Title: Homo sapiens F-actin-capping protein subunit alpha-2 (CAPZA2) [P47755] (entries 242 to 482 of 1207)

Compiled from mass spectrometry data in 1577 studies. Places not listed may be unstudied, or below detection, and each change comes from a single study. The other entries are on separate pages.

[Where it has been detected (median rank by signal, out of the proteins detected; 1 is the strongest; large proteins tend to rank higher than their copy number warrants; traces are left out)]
  AML blasts [#660 of 5800 (2 studies, 520 to 800)]
  SD-1 cells [#660 of 5700 (1 study)]
  hTERT RPE-1 cells [#740 of 7100 (3 studies, 160 to 1400)]
  DKFZ-BT66 cells [#660 of 5700 (1 study)]
  HMEC-1 cells [#510 of 3300 (1 study)]
  umbilical vein endothelial cells [#560 of 4100 (6 studies, 280 to 950)]
  LN-18 cells [#420 of 2300 (1 study)]
  bladder cancer cell lines [#610 of 4900 (1 study)]
  iPSC-derived neurons [#730 of 6800 (6 studies, 190 to 2000)]
  menstrual blood-derived mesenchymal stem cells [#320 of 1300 (1 study)]
  colorectal tumor [#570 of 4000 (5 studies, 390 to 770)]
  peripheral blood AML blasts [#660 of 5500 (1 study)]
  muscle-tendon tissue [#490 of 3000 (1 study)]
  VCaP cells [#710 of 6300 (2 studies, 640 to 780)]
  colorectal cancer organoids [#610 of 4600 (4 studies, 410 to 2300)]
  AMO-1 cells [#650 of 5300 (1 study)]
  SET-2 cells [#700 of 5900 (1 study)]
  blastocyst [#690 of 5800 (1 study)]
  MM6 cells [#700 of 5900 (1 study)]
  lung [#520 of 3200 (10 studies, middle half 410 to 610)]
  epidermis [#430 of 2300 (3 studies, 220 to 1100)]
  aortic valve [#570 of 3800 (1 study)]
  CFPAC-1 cells [#430 of 2200 (2 studies, 280 to 580)]
  heart left ventricle [#510 of 3100 (5 studies, 350 to 960)]
  oocytes [#400 of 1900 (1 study)]
  RCC4 cells [#730 of 6300 (1 study)]
  AsPC-1 cells [#580 of 4000 (3 studies, 320 to 590)]
  metastatic pancreatic ductal adenocarcinoma tumor [#770 of 7000 (1 study)]
  right atrium [#670 of 5200 (2 studies, 500 to 840)]
  bronchial epithelial cells (Homo sapiens with Severe acute respiratory syndrome-related coronavirus) [#680 of 5400 (1 study)]
  OPM-2 cells [#840 of 8100 (1 study)]
  bone marrow reticulocytes [#390 of 1700 (1 study)]
  cartilage chondrocytes [#520 of 3100 (1 study)]
  pelvis [#690 of 5400 (1 study)]
  dermis [#450 of 2300 (3 studies, 310 to 580)]
  naive B cells [#540 of 3300 (2 studies, 370 to 710)]
  Merkel cell carcinoma xenograft tumor (Homo sapiens with Mus musculus) [#970 of 11000 (1 study)]
  left atrium [#690 of 5300 (1 study)]
  carotid atherosclerotic plaque [#520 of 3000 (2 studies, 350 to 690)]
  retina [#610 of 4100 (2 studies, 470 to 740)]
  liver metastasis [#800 of 7000 (1 study)]
  pancreatic cancer cell lines [#560 of 3500 (1 study)]
  TT cells [#860 of 8100 (1 study)]
  skin organoid epidermis [#800 of 7100 (1 study)]
  ARPE-19 cells [#770 of 6600 (2 studies, 740 to 800)]
  ReN-derived astrocytes [#460 of 2300 (1 study)]
  cerebral organoids [#710 of 5400 (9 studies, middle half 490 to 760)]
  dermal interstitial fluid [#340 of 1300 (1 study)]
  myoblasts (Homo sapiens with Zika virus) [#550 of 3300 (1 study)]
  pancreatic tumor [#690 of 5100 (4 studies, 540 to 1100)]
  A549 cells [#760 of 6200 (30 studies, middle half 490 to 1300)]
  white matter [#490 of 2600 (5 studies, 480 to 590)]
  NT2-D1 cells [#670 of 4800 (1 study)]
  OVCAR-3 cells [#830 of 7300 (3 studies, 540 to 1300)]
  fibroblasts (Homo sapiens with human cytomegalovirus) [#790 of 6600 (1 study)]
  ovarian tumor [#830 of 7300 (3 studies, 580 to 970)]
  foreskin fibroblasts [#530 of 3000 (3 studies, 330 to 2300)]
  A2780 cells [#760 of 6100 (4 studies, 740 to 2200)]
  pancreatic tumor stroma [#430 of 1900 (1 study)]
  MNT-1 cells [#740 of 5800 (2 studies, 330 to 1200)]
  abdominal aorta [#240 of 600 (1 study)]
  seminal plasma [#270 of 780 (1 study)]
  HCCLM3 cells [#750 of 5800 (1 study)]
  oral squamous cell carcinoma [#660 of 4600 (1 study)]
  myospheres [#490 of 2500 (1 study)]
  gastric tumor tissue immune cells [#400 of 1600 (1 study)]
  blood [#460 of 2200 (2 studies, 340 to 580)]
  peripheral blood leukemia cells [#740 of 5600 (3 studies, 680 to 780)]
  MEG-01 cells [#850 of 7300 (2 studies, 810 to 890)]
  GP2d cells [#780 of 6200 (1 study)]
  HCA2 fibroblasts [#440 of 2000 (1 study)]
  gastric tumor tissue [#380 of 1500 (1 study)]
  cancer-associated fibroblasts [#810 of 6700 (2 studies, 140 to 1500)]
  monocytes (Homo sapiens with Zika virus) [#530 of 2800 (1 study)]
  cerebellum [#610 of 3700 (5 studies, 350 to 1000)]
  DKFZ-BT40 cells [#750 of 5600 (1 study)]
  patient-derived glioblastoma cells [#640 of 4100 (1 study)]
  OV81.2 cells [#850 of 7200 (1 study)]
  tumor interstitial fluid [#370 of 1400 (2 studies, 290 to 460)]
  visceral adipose tissue [#480 of 2300 (3 studies, 480 to 780)]
  enteroids [#800 of 6300 (1 study)]
  temporal lobe [#620 of 3800 (1 study)]
  frontal cortex [#600 of 3500 (6 studies, 310 to 810)]
  fibroblasts [#760 of 5700 (6 studies, 440 to 2400)]
  bronchial epithelial cells (Homo sapiens with Severe acute respiratory syndrome coronavirus 2) [#740 of 5400 (1 study)]
  ovary [#610 of 3600 (2 studies, 430 to 790)]
  gastric tumor stroma [#400 of 1500 (1 study)]
  subcutaneous adipose tissue [#570 of 3100 (4 studies, 180 to 730)]
  SK-MEL-147 cells [#920 of 8000 (1 study)]
  rectal cancer [#650 of 4000 (1 study)]
  Caki-2 cells [#590 of 3300 (1 study)]
  dermal lymphatic endothelial cells [#700 of 4600 (1 study)]
  BT-474 cells [#790 of 5800 (4 studies, 550 to 1400)]
  colon mucosa [#630 of 3700 (4 studies, 330 to 930)]
  SW480 and SW620 cells [#630 of 3700 (1 study)]
  tear fluid and conjunctival cells [#340 of 1100 (1 study)]
  coronary artery smooth muscle cells [#620 of 3600 (2 studies, 510 to 740)]
  mitral valve [#450 of 1900 (2 studies, 400 to 500)]
  intestinal epithelial cell monolayers [#770 of 5500 (1 study)]
  Capan-2 cells [#520 of 2400 (3 studies, 300 to 580)]
  articular cartilage [#260 of 630 (3 studies, 230 to 340)]
  PEER cells [#610 of 3400 (1 study)]
  lymphoma cell lines [#1000 of 9100 (1 study)]
  OE33 cells [#710 of 4600 (2 studies, 420 to 1000)]
  lens [#310 of 880 (2 studies, 240 to 390)]
  lung tumor [#730 of 4700 (5 studies, 490 to 960)]
  tumor-associated macrophages [#720 of 4700 (2 studies, 480 to 960)]
  prostate [#540 of 2500 (4 studies, 500 to 650)]
  H460 cells [#740 of 4800 (2 studies)]
  kidney [#580 of 3000 (9 studies, middle half 470 to 590)]
  decidua [#470 of 1900 (1 study)]
  AML cells [#810 of 5700 (3 studies, 700 to 3200)]
  thrombus [#450 of 1800 (2 studies, 290 to 610)]
  luminal progenitor cells [#820 of 5800 (1 study)]
  stem cell-derived cardiomyocyte aggregates [#680 of 4000 (1 study)]
  monocytes [#580 of 2900 (4 studies, 420 to 630)]
  bone marrow mesenchymal progenitor cells [#630 of 3500 (1 study)]
  SaOS-2 cells [#790 of 5400 (2 studies, 780 to 800)]
  LS174T cells [#740 of 4700 (2 studies, 680 to 800)]
  UM-UC-3 cells [#700 of 4100 (2 studies, 430 to 960)]
  substantia nigra [#610 of 3200 (4 studies, 320 to 850)]
  tumor pericytes [#810 of 5600 (1 study)]
  PANC-1 and stellate cell co-culture [#510 of 2200 (1 study)]
  BJ fibroblasts [#540 of 2500 (1 study)]
  SU.86.86 cells [#970 of 7900 (1 study)]
  ChiPS4 cells [#680 of 3900 (1 study)]
  placenta [#440 of 1600 (3 studies, 330 to 740)]
  Huh7 xenograft tumor (Homo sapiens with Mus musculus) [#730 of 4400 (1 study)]
  testicular peritubular cells [#560 of 2600 (2 studies, 530 to 590)]
  HPDE cells [#550 of 2500 (1 study)]
  urinary bladder [#610 of 3100 (2 studies, 310 to 910)]
  PL45 cells [#550 of 2500 (1 study)]
  HFE145 cells [#540 of 2400 (1 study)]
  carotid artery [#390 of 1300 (2 studies, 260 to 530)]
  pluripotent stem cell-derived neurons [#710 of 4100 (1 study)]
  choroid plexus organoids [#880 of 6300 (1 study)]
  AC16 cells [#890 of 6500 (2 studies, 690 to 1100)]
  thyroid gland [#700 of 4000 (3 studies, 430 to 1700)]
  heart [#660 of 3500 (4 studies, 530 to 970)]
  SW480 cells [#900 of 6500 (9 studies, middle half 760 to 1200)]
  CD4+ CAR-T cells [#800 of 5100 (1 study)]
  cerebral arteries [#230 of 430 (1 study)]
  Hs 766T cells [#550 of 2400 (2 studies, 380 to 720)]
  HT-29 cells [#960 of 7100 (6 studies, 460 to 2500)]
  exocrine pancreas parenchyma [#560 of 2500 (1 study)]
  meninges [#600 of 2800 (2 studies, 470 to 720)]
  pancreatic tumor epithelium [#640 of 3200 (1 study)]
  HEK293 Flp-In cells [#1000 of 8400 (1 study)]
  bone marrow stromal cells [#600 of 2800 (2 studies, 480 to 720)]
  NCH82 cells [#580 of 2600 (1 study)]
  A549 cells (Homo sapiens with Severe acute respiratory syndrome coronavirus 2) [#730 of 4100 (4 studies, 670 to 1400)]
  hCMEC/D3 cells [#850 of 5500 (2 studies, 790 to 900)]
  sural nerve [#350 of 920 (1 study)]
  Hs68 cells [#390 of 1200 (1 study)]
  Calu-3 cells (Homo sapiens with Severe acute respiratory syndrome coronavirus 2) [#990 of 7400 (4 studies, 580 to 1600)]
  EOL-1 cells [#880 of 5900 (1 study)]
  skin [#620 of 2900 (13 studies, middle half 540 to 890)]
  mesenchymal stem cells [#800 of 4800 (4 studies, 390 to 1400)]
  glioma stem cells [#970 of 7000 (3 studies, 700 to 1300)]
  dorsolateral prefrontal cortex [#620 of 2800 (1 study)]
  colon submucosa/wall [#640 of 3000 (1 study)]
  LN-229 cells [#520 of 2000 (2 studies, 220 to 810)]
  mammary gland [#360 of 950 (1 study)]
  placental villi [#660 of 3200 (1 study)]
  H4 cells [#830 of 5100 (1 study)]
  bone marrow mesenchymal stromal cells [#810 of 4800 (2 studies, 590 to 1000)]
  tear fluid [#600 of 2700 (6 studies, 380 to 660)]
  HT-1080 cells [#830 of 5000 (5 studies, 710 to 1900)]
  ACHN cells [#680 of 3400 (1 study)]
  dermal microvascular endothelial cells [#960 of 6700 (2 studies, 710 to 1200)]
  skin tumor [#270 of 530 (1 study)]
  kidney cortex [#800 of 4600 (2 studies, 550 to 1100)]
  liver spheroids [#900 of 5900 (1 study)]
  C-33 A cells [#430 of 1400 (1 study)]
  CD8+ CAR-T cells [#940 of 6400 (1 study)]
  red blood cells [#340 of 840 (3 studies, 310 to 450)]
  A549 cells (Homo sapiens with Influenza A virus) [#990 of 7100 (4 studies, 500 to 1800)]
  3D bone model [#680 of 3300 (1 study)]
  placental villi (Homo sapiens with Zika virus) [#670 of 3200 (1 study)]
  SK-N-BE(2)-C cells [#810 of 4700 (1 study)]
  skin-derived mast cells [#760 of 4100 (1 study)]
  neural retina [#340 of 810 (1 study)]
  NT2 cells [#930 of 6100 (2 studies, 910 to 940)]
  frontal lobe [#650 of 3000 (1 study)]
  ALL-SIL cells [#680 of 3300 (1 study)]
  parietal cortex [#730 of 3700 (1 study)]
  induced neurons [#920 of 5900 (5 studies, 260 to 2100)]
  A-498 cells [#880 of 5300 (2 studies, 700 to 1100)]
  melanoma tumor [#620 of 2700 (1 study)]
  OCI-AML3 cells [#790 of 4300 (3 studies, 680 to 1500)]
  ECRF24 cells [#690 of 3300 (1 study)]
  induced pluripotent stem cells [#1000 of 7000 (20 studies, middle half 700 to 1300)]
  A549-hACE2 cells [#990 of 6700 (1 study)]
  LS180 cells [#1300 of 11000 (1 study)]
  semen [#430 of 1300 (2 studies, 420 to 440)]
  bronchoalveolar lavage fluid [#530 of 1900 (4 studies, 390 to 950)]
  vertebra bone marrow [#900 of 5400 (1 study)]
  CCRF-CEM cells [#740 of 3600 (1 study)]
  mature scar [#460 of 1400 (1 study)]
  P12-ICHIKAWA cells [#700 of 3300 (1 study)]
  bile duct [#640 of 2800 (2 studies, 570 to 710)]
  HSB-2 cells [#700 of 3300 (1 study)]
  pancreatic stroma [#550 of 2000 (1 study)]
  reticulocytes [#420 of 1200 (1 study)]
  Jurkat cells [#870 of 5000 (18 studies, middle half 710 to 1100)]
  SK-MEL-2 cells [#1000 of 6600 (1 study)]
  olfactory neuroepithelial cells [#670 of 2900 (1 study)]
  MIA PaCa-2 cells [#870 of 5000 (12 studies, middle half 640 to 1400)]
  conventional CD4+ T cells [#670 of 3000 (1 study)]
  SW1990 cells [#1000 of 7000 (1 study)]
  HepaRG cells [#580 of 2200 (3 studies, 540 to 1000)]
  pluripotent stem cells [#930 of 5600 (1 study)]
  MV4-11 cells [#990 of 6300 (6 studies, 340 to 2000)]
  myoblasts [#640 of 2700 (2 studies, 530 to 750)]
  Calu-3 cells [#1100 of 7400 (2 studies, 660 to 1500)]
  1321N1 cells [#1300 of 11000 (1 study)]
  peripheral blood leukocytes [#790 of 4100 (1 study)]
  inner limiting membrane [#320 of 670 (1 study)]
  Kasumi-1 cells [#840 of 4500 (3 studies, 740 to 1400)]
  T cells [#770 of 3700 (7 studies, 460 to 1400)]
  outer annulus fibrosus [#490 of 1500 (1 study)]
  CD34+ bone marrow cells [#810 of 4100 (1 study)]
  stratum corneum [#750 of 3500 (1 study)]
  cortical neurons [#590 of 2200 (1 study)]
  retinal pigment epithelium [#1100 of 7100 (1 study)]
  A549-hACE2 cells (Homo sapiens with Severe acute respiratory syndrome coronavirus 2) [#1000 of 6700 (1 study)]
  pancreatic cancer cells [#1000 of 6300 (3 studies, 730 to 2300)]
  jejunal enteroids [#1000 of 6700 (1 study)]
  synovial fibroblasts [#980 of 6000 (1 study)]
  thymus [#700 of 3100 (1 study)]
  ovarian carcinoma [#840 of 4400 (1 study)]
  OMM2.5 cells [#740 of 3400 (1 study)]
  Caco-2 cells (Homo sapiens with Severe acute respiratory syndrome coronavirus 2) [#910 of 5100 (4 studies, 780 to 1400)]
  A375 cells [#970 of 5800 (15 studies, middle half 720 to 1300)]
  WI-38 cells [#640 of 2500 (1 study)]
  SIG-M5 cells [#970 of 5800 (1 study)]
  umbilical artery [#280 of 500 (1 study)]
  iPSC-derived cortical neurons [#940 of 5500 (2 studies, 610 to 1300)]
  Caki-1 cells [#600 of 2200 (3 studies, 540 to 760)]
  osteoblasts [#1100 of 7100 (1 study)]
  glioblastoma [#750 of 3400 (8 studies, middle half 570 to 940)]